## Liver proteome of adult mangrove rivulus (Kryptolebias marmoratus) after early-life exposure to ethinylestradiol (rows 1–268 of 805)

The mangrove rivulus is a small killifish that mostly reproduces as a self-fertilizing hermaphrodite. Fish were exposed to different doses of 17-alpha-ethinylestradiol, the synthetic estrogen in contraceptive pills and a common pollutant in waterways, during early development, and their livers were collected once they reached adulthood. This page pools all dose groups to describe what the adult liver contains.

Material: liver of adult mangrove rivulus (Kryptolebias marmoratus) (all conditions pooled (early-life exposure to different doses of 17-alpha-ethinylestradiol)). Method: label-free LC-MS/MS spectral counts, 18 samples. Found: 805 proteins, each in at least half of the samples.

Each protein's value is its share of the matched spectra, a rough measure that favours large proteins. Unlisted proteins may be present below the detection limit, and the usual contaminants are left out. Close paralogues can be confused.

XP_017282704.1 (fructose-bisphosphate aldolase B): 2.2%; XP_017273294.1: 2.1%; XP_017270930.1 (glyceraldehyde-3-phosphate dehydrogenase): 2.1%; XP_017268843.1 (LOW QUALITY PROTEIN: vitellogenin-1-like): 1.7%; XP_017287846.1 (phosphoenolpyruvate carboxykinase): 1.7%; XP_017279236.1 (fatty acid-binding protein 10-A, liver basic-like): 1.5%; XP_017268537.1 (ribosome-binding protein 1 isoform X2): 1.2%; XP_017283907.1 (protein disulfide-isomerase A4): 1.2%; XP_017263313.1 (78 kDa glucose-regulated protein): 1.2%; XP_017259533.1 (delta-1-pyrroline-5-carboxylate dehydrogenase, mitochondrial isoform X1): 1.1%; XP_017291829.1 (elongation factor 1-alpha): 1.1%; XP_017280692.1: 1.1%; XP_017292352.1 (protein disulfide-isomerase): 1.1%; XP_017266814.1 (keratin, type II cytoskeletal 8-like): 1%; XP_017267821.1 (betaine--homocysteine S-methyltransferase 1-like): 1%; XP_017261637.1 (endoplasmin): 0.97%; XP_017285501.1 (catalase): 0.91%; XP_017281256.1 (peptidyl-prolyl cis-trans isomerase-like): 0.88%; XP_017262755.1 (elongation factor 2-like): 0.88%; XP_017288392.1 (protein disulfide-isomerase A3): 0.87%; XP_017288298.1 (ATP synthase subunit beta, mitochondrial): 0.86%; XP_017262984.1: 0.82%; XP_017290483.1 (malate dehydrogenase, cytoplasmic): 0.81%; XP_017284813.1 (hemoglobin subunit beta-B-like): 0.79%; XP_017276631.1: 0.79%; XP_017269884.1 (pyruvate carboxylase, mitochondrial): 0.77%; XP_017266833.1 (keratin, type I cytoskeletal 18-like): 0.76%.
XP_017293322.1 (glutamate dehydrogenase, mitochondrial): 0.76%; XP_017286149.1 (apolipoprotein A-IV): 0.71%; XP_017292492.1 (peptidyl-prolyl cis-trans isomerase B): 0.67%; XP_017281864.1 (L-lactate dehydrogenase B chain): 0.67%; XP_017294439.1 (heat shock cognate 70 kDa protein): 0.61%; XP_017297034.1 (dimethylglycine dehydrogenase, mitochondrial): 0.56%; XP_017297356.1 (aspartate aminotransferase, mitochondrial): 0.56%; XP_017266433.1 (calreticulin-like): 0.54%; XP_017286391.1 (actin, cytoplasmic 2): 0.5%; XP_017270954.1 (triosephosphate isomerase): 0.5%; XP_017273440.1 (superoxide dismutase): 0.47%; XP_017281181.1 (sialic acid synthase-like): 0.45%; XP_017261358.1 (60S ribosomal protein L4): 0.45%; XP_017294377.1 (aldehyde dehydrogenase, mitochondrial): 0.45%; XP_017275439.1 (phosphoglycerate kinase 1): 0.44%; XP_017277845.1 (serine--pyruvate aminotransferase): 0.44%; XP_017267963.1 (4-hydroxyphenylpyruvate dioxygenase): 0.42%; XP_017279186.1 (fatty acid-binding protein, heart): 0.42%; XP_017284758.1 (adenosylhomocysteinase): 0.42%; XP_017272344.1 (pyrroline-5-carboxylate reductase 1, mitochondrial-like): 0.41%; XP_017289470.1 (tubulin beta-4B chain): 0.41%; XP_017273040.1 (serine hydroxymethyltransferase, mitochondrial-like): 0.4%; XP_017268419.1 (fatty acid-binding protein, brain-like): 0.4%; XP_017274110.1 (isocitrate dehydrogenase): 0.4%; XP_017271226.1 (urocanate hydratase): 0.39%; XP_017292532.1 (nucleoside diphosphate kinase B-like): 0.38%; XP_017281675.1 (alcohol dehydrogenase 1-like): 0.38%.
XP_017268898.1 (vitellogenin-2-like): 0.37%; XP_017262900.1 (peroxiredoxin-6-like): 0.37%; XP_017269049.1 (uricase-like): 0.36%; XP_017264768.1 (methylmalonate-semialdehyde dehydrogenase [acylating], mitochondrial-like): 0.35%; XP_017267781.1 (3-ketoacyl-CoA thiolase, mitochondrial): 0.35%; XP_017259244.1 (cytosolic 10-formyltetrahydrofolate dehydrogenase-like): 0.35%; XP_017272319.1 (peroxiredoxin-2): 0.35%; XP_017270315.1 (staphylococcal nuclease domain-containing protein 1): 0.35%; XP_017294923.1 (uncharacterized protein LOC108249815): 0.34%; XP_017265126.1 (C-1-tetrahydrofolate synthase, cytoplasmic-like): 0.34%; XP_017278001.1 (serotransferrin-like): 0.34%; XP_017284816.1 (hemoglobin subunit alpha-A): 0.34%; XP_017270119.1 (glycogen phosphorylase, liver form): 0.33%; XP_017295919.1 (60S ribosomal protein L12 isoform X1): 0.32%; XP_017297606.1 (stress-70 protein, mitochondrial): 0.32%; XP_017260725.1 (40S ribosomal protein S4, X isoform, partial): 0.32%; XP_017265299.1 (malate dehydrogenase, mitochondrial): 0.32%; XP_017259274.1 (selenium-binding protein 1): 0.32%; XP_017282783.1 (40S ribosomal protein S12): 0.32%; XP_017267650.1 (40S ribosomal protein S3a): 0.31%; XP_017277251.1 (40S ribosomal protein S2): 0.31%; XP_017289182.1: 0.31%; XP_017288614.1 (S-adenosylmethionine synthase-like isoform X1): 0.31%; XP_017284811.1 (hemoglobin subunit beta-like): 0.31%; XP_017281493.1 (elongation factor 1-delta-like isoform X1): 0.3%; XP_017287686.1 (60S ribosomal protein L23): 0.3%; XP_017263318.1 (60S ribosomal protein L7a, partial): 0.3%.
XP_017264137.1 (60S acidic ribosomal protein P2-like): 0.3%; XP_017290888.1 (glutathione S-transferase theta-2B): 0.29%; XP_017261229.1 (zona pellucida sperm-binding protein 3-like): 0.29%; XP_017270762.1 (40S ribosomal protein S19): 0.28%; XP_017282795.1 (aldehyde dehydrogenase family 8 member A1): 0.28%; XP_017261191.1 (zona pellucida sperm-binding protein 4-like): 0.28%; XP_017270685.1 (transketolase-like): 0.28%; XP_017283003.1: 0.28%; XP_017272029.1 (serine hydroxymethyltransferase, cytosolic isoform X1): 0.28%; XP_017281680.1 (alcohol dehydrogenase 1-like): 0.27%; XP_017283780.1 (elongation factor 1-gamma): 0.26%; XP_017281676.1 (alcohol dehydrogenase 1-like): 0.26%; XP_017261426.1 (electron transfer flavoprotein subunit alpha, mitochondrial): 0.26%; XP_017262540.1 (alpha-aminoadipic semialdehyde dehydrogenase): 0.26%; XP_017286357.1 (60S ribosomal protein L10a): 0.26%; XP_017292750.1 (reticulocalbin-3 isoform X2): 0.26%; XP_017281547.1 (alanine aminotransferase 2-like isoform X1): 0.26%; XP_017269029.1 (nucleolin): 0.25%; XP_017290484.1 (UTP--glucose-1-phosphate uridylyltransferase-like isoform X1): 0.25%; XP_017284817.1 (hemoglobin subunit alpha-like): 0.25%; XP_017269273.1 (transitional endoplasmic reticulum ATPase): 0.25%; XP_017266291.1 (medium-chain specific acyl-CoA dehydrogenase, mitochondrial): 0.25%; XP_017295342.1 (40S ribosomal protein S17): 0.25%; XP_017293295.1 (ADP/ATP translocase 2-like): 0.25%; XP_017276665.1 (10 kDa heat shock protein, mitochondrial isoform X2): 0.25%; XP_017279684.1 (ATP synthase subunit O, mitochondrial): 0.25%; XP_017275710.1 (ribonuclease UK114-like isoform X1): 0.25%.
XP_017285939.1 (myoglobin-like): 0.24%; XP_017267504.1: 0.24%; XP_017285364.1 (thioredoxin domain-containing protein 5): 0.24%; XP_017285834.1 (cytoplasmic aconitate hydratase): 0.23%; XP_017294503.1 (eukaryotic translation initiation factor 5A-2): 0.23%; XP_017277107.1 (trifunctional enzyme subunit alpha, mitochondrial): 0.23%; XP_017280633.1 (dolichyl-diphosphooligosaccharide--protein glycosyltransferase subunit 1): 0.23%; XP_017277768.1: 0.23%; XP_017281090.1 (LOW QUALITY PROTEIN: complement C3-like): 0.23%; XP_017295742.1 (fumarylacetoacetase): 0.23%; XP_017270811.1 (apolipoprotein Eb-like): 0.23%; XP_017278249.1 (60S acidic ribosomal protein P0): 0.22%; XP_017291754.1 (flavin reductase (NADPH)): 0.22%; XP_017275096.1 (cytosolic non-specific dipeptidase): 0.22%; XP_017283558.1 (nucleoside diphosphate kinase-like): 0.22%; XP_017271994.1 (40S ribosomal protein SA isoform X2): 0.22%; XP_017265654.1 (ubiquitin carboxyl-terminal hydrolase isozyme L3): 0.22%; XP_017286556.1 (40S ribosomal protein S3): 0.22%; XP_017273741.1 (cytochrome b-c1 complex subunit 2, mitochondrial isoform X1): 0.21%; XP_017268717.1 (polyadenylate-binding protein 1): 0.21%; XP_017259987.1 (60S ribosomal protein L13): 0.21%; XP_017296446.1 (60S acidic ribosomal protein P2-like): 0.21%; XP_017273226.1 (nuclease-sensitive element-binding protein 1 isoform X3): 0.2%; XP_017282854.1 (deleted in malignant brain tumors 1 protein-like): 0.2%; XP_017279178.1 (electron transfer flavoprotein subunit beta): 0.2%; XP_017276584.1 (acyl-CoA-binding protein): 0.2%; XP_017282941.1 (60S ribosomal protein L17): 0.2%.
XP_017290893.1 (D-dopachrome decarboxylase-A-like): 0.2%; XP_017297321.1: 0.2%; XP_017296418.1 (elongation factor 1-beta isoform X1): 0.2%; XP_017281550.1 (40S ribosomal protein S5): 0.2%; XP_017267168.1 (phenylalanine-4-hydroxylase): 0.2%; XP_017284329.1 (dimethylaniline monooxygenase): 0.2%; XP_017283556.1 (inorganic pyrophosphatase-like): 0.19%; XP_017262455.1 (vitellogenin-1-like): 0.19%; XP_017285362.1 (death-associated protein 1): 0.19%; XP_017277031.1 (histone H2B 1/2-like): 0.19%; XP_017263027.1 (60S ribosomal protein L28): 0.18%; XP_017264900.1 (glyoxylate reductase/hydroxypyruvate reductase-like): 0.18%; XP_017266572.1 (60S ribosomal protein L13a): 0.18%; XP_017272986.1 (alcohol dehydrogenase class-3): 0.18%; XP_017267255.1 (trifunctional enzyme subunit beta, mitochondrial): 0.18%; XP_017260283.1 (60S ribosomal protein L35a): 0.18%; XP_017267448.1 (heat shock protein HSP 90-beta): 0.17%; XP_017267806.1 (voltage-dependent anion-selective channel protein 3 isoform X2): 0.17%; XP_017276049.1 (phosphoglucomutase-1): 0.17%; XP_017294436.1 (hypoxia up-regulated protein 1, partial): 0.17%; XP_017276324.1 (60S ribosomal protein L30): 0.17%; XP_017281084.1 (ATP synthase subunit d, mitochondrial): 0.17%; XP_017288264.1 (voltage-dependent anion-selective channel protein 2): 0.17%; XP_017295617.1: 0.17%; XP_017283889.1 (carboxymethylenebutenolidase homolog): 0.16%; XP_017268473.1: 0.16%; XP_017266129.1 (sarcosine dehydrogenase, mitochondrial): 0.16%.
XP_017287312.1 (isocitrate dehydrogenase): 0.16%; XP_017270475.1 (40S ribosomal protein S20): 0.16%; XP_017288995.1 (40S ribosomal protein S11): 0.16%; XP_017296924.1 (40S ribosomal protein S18): 0.16%; XP_017297630.1 (hydroxysteroid dehydrogenase-like protein 2): 0.16%; XP_017265579.1 (60S ribosomal protein L8): 0.16%; XP_017297214.1 (C-1-tetrahydrofolate synthase, cytoplasmic isoform X1): 0.16%; XP_017275414.1 (glutathione S-transferase A-like): 0.16%; XP_017264099.1 (protein deglycase DJ-1): 0.15%; XP_017267965.1 (nucleophosmin-like): 0.15%; XP_017275640.1 (non-specific lipid-transfer protein): 0.15%; XP_017283268.1 (LOW QUALITY PROTEIN: glutathione S-transferase theta-1-like): 0.15%; XP_017291070.1 (aspartate aminotransferase, cytoplasmic-like): 0.15%; XP_017261319.1 (sulfide:quinone oxidoreductase, mitochondrial): 0.15%; XP_017271928.1 (1,4-alpha-glucan-branching enzyme): 0.15%; XP_017268044.1 (centromere protein V): 0.15%; XP_017273645.1 (peroxiredoxin-4-like): 0.14%; XP_017279723.1 (cytochrome c oxidase subunit 5B, mitochondrial-like): 0.14%; XP_017260307.1 (cytochrome b5-like): 0.14%; XP_017260991.1 (histidine ammonia-lyase): 0.14%; XP_017268750.1 (dihydropyrimidinase): 0.14%; XP_017275008.1 (60S ribosomal protein L27): 0.14%; XP_017268695.1 (3-hydroxybutyrate dehydrogenase type 2): 0.14%; XP_017276445.1 (60S ribosomal protein L14): 0.14%; XP_017288311.1: 0.14%; XP_017294703.1: 0.14%; XP_017267786.1 (60S ribosomal protein L6): 0.14%.
XP_017291845.1 (adenylate kinase 2, mitochondrial isoform X1): 0.13%; XP_017291399.1 (tubulin alpha-1B chain): 0.13%; XP_017265612.1 (ES1 protein homolog, mitochondrial-like): 0.13%; XP_017268515.1 (glutathione S-transferase 3-like): 0.13%; XP_017280337.1 (protein NDRG1-like isoform X1): 0.13%; XP_017296798.1 (alanine--tRNA ligase, cytoplasmic): 0.13%; XP_017272180.1 (dihydrolipoyllysine-residue succinyltransferase component of 2-oxoglutarate dehydrogenase complex, mitochondrial-like): 0.13%; XP_017288321.1 (40S ribosomal protein S13): 0.13%; XP_017280635.1 (cytochrome b-c1 complex subunit 1, mitochondrial-like): 0.13%; XP_017279691.1 (receptor of activated protein C kinase 1): 0.13%; XP_017281364.1: 0.13%; XP_017263463.1 (alanine--glyoxylate aminotransferase 2, mitochondrial): 0.13%; XP_017266985.1 (40S ribosomal protein S16): 0.12%; XP_017263479.1: 0.12%; XP_017292357.1 (glycogen debranching enzyme isoform X1): 0.12%; XP_017272200.1 (3-mercaptopyruvate sulfurtransferase-like): 0.12%; XP_017272249.1 (aconitate hydratase, mitochondrial): 0.12%; XP_017275497.1 (40S ribosomal protein S25): 0.12%; XP_017259592.1 (60S ribosomal protein L18a): 0.12%; XP_017295185.1: 0.12%; XP_017285435.1 (succinyl-CoA ligase): 0.12%; XP_017270970.1 (cytochrome c oxidase subunit 6B1): 0.12%; XP_017268268.1 (enoyl-CoA hydratase, mitochondrial): 0.12%; XP_017292538.1 (fatty acid synthase): 0.12%; XP_017293851.1 (60S ribosomal protein L10): 0.12%; XP_017273680.1 (60S ribosomal protein L23a): 0.12%; XP_017283910.1 (alanine aminotransferase 1): 0.11%.
XP_017284559.1 (amine oxidase [flavin-containing] B): 0.11%; XP_017293240.1 (ATP synthase-coupling factor 6, mitochondrial): 0.11%; XP_017275021.1 (fatty acid-binding protein, heart-like): 0.11%; XP_017286823.1 (40S ribosomal protein S28): 0.11%; XP_017289782.1 (non-specific lipid-transfer protein-like): 0.11%; XP_017261111.1 (cytochrome c oxidase subunit 5A, mitochondrial-like): 0.11%; XP_017289800.1 (carnitine O-palmitoyltransferase 2, mitochondrial): 0.11%; XP_017281429.1 (phosphotriesterase-related protein): 0.11%; XP_017271961.1: 0.11%; XP_017294956.1: 0.1%; XP_017276701.1 (protein disulfide-isomerase A5): 0.1%; XP_017264685.1 (calmodulin): 0.1%; XP_017259545.1 (thioredoxin-dependent peroxide reductase, mitochondrial): 0.1%; XP_017262330.1 (fumarate hydratase, mitochondrial): 0.1%; XP_017290041.1 (bifunctional epoxide hydrolase 2): 0.1%; XP_017271405.1 (proliferation-associated protein 2G4): 0.1%; XP_017270991.1 (60S ribosomal protein L18): 0.1%; XP_017266323.1: 0.1%; XP_017264903.1 (cytosolic sulfotransferase 3-like): 0.1%; XP_017279410.1 (translationally-controlled tumor protein): 0.1%; XP_017283882.1 (homogentisate 1,2-dioxygenase): 0.1%; XP_017283205.1 (phosphoglycerate mutase 1-like): 0.1%; XP_017290006.1 (thymosin beta-12): 0.1%; XP_017296197.1 (mesencephalic astrocyte-derived neurotrophic factor): 0.1%; XP_017261850.1 (60S ribosomal protein L21): 0.099%; XP_017283681.1 (LOW QUALITY PROTEIN: neuroblast differentiation-associated protein AHNAK-like): 0.099%; XP_017265734.1 (60S ribosomal protein L24): 0.099%.
XP_017273057.1 (ATP synthase F(0) complex subunit B1, mitochondrial): 0.098%; XP_017262882.1 (plasminogen activator inhibitor 1 RNA-binding protein-like isoform X2): 0.098%; XP_017290014.1 (rRNA 2'-O-methyltransferase fibrillarin): 0.098%; XP_017286798.1 (succinyl-CoA:3-ketoacid coenzyme A transferase 1, mitochondrial): 0.097%; XP_017283603.1 (elongation factor Tu, mitochondrial): 0.097%; XP_017278124.1 (cytochrome c-b): 0.096%; XP_017263605.1 (protein ABHD14B): 0.096%; XP_017264885.1 (60S ribosomal protein L32): 0.096%; XP_017297529.1: 0.096%; XP_017272870.1 (dihydropteridine reductase): 0.096%; XP_017260708.1 (formimidoyltransferase-cyclodeaminase, partial): 0.095%; XP_017274805.1 (cytochrome c oxidase subunit NDUFA4): 0.095%; XP_017263075.1 (cofilin-2): 0.094%; XP_017260194.1 (cytochrome c oxidase subunit 7A2, mitochondrial-like): 0.093%; XP_017285582.1 (NADH-ubiquinone oxidoreductase 75 kDa subunit, mitochondrial): 0.093%; XP_017272165.1 (actin, cytoplasmic 1): 0.092%; XP_017282355.1 (long-chain specific acyl-CoA dehydrogenase, mitochondrial): 0.091%; XP_017291561.1 (protein canopy homolog 1 isoform X1): 0.091%; XP_017267793.1 (peroxisomal multifunctional enzyme type 2): 0.091%; XP_017291170.1 (60S ribosomal protein L36): 0.09%; XP_017269803.1 (60S ribosomal protein L34): 0.09%; XP_017264223.1 (aflatoxin B1 aldehyde reductase member 4-like): 0.09%; XP_017291814.1 (60S ribosomal protein L11): 0.089%; XP_017259782.1 (carbonic anhydrase-like): 0.088%; XP_017273004.1 (electron transfer flavoprotein-ubiquinone oxidoreductase, mitochondrial): 0.088%.

Gluconeogenic and glycolytic enzymes (aldolase B, GAPDH, phosphoenolpyruvate carboxykinase) rank highest. ER chaperones such as BiP, endoplasmin, calreticulin and several protein disulfide-isomerases are also abundant, which fits a secretory hepatocyte. Vitellogenin, the egg-yolk precursor made by the liver under estrogen control, is among the most abundant proteins. This is expected in egg-producing hermaphrodites, but the pooled groups include exposed fish. Hemoglobin reflects blood retained in the tissue.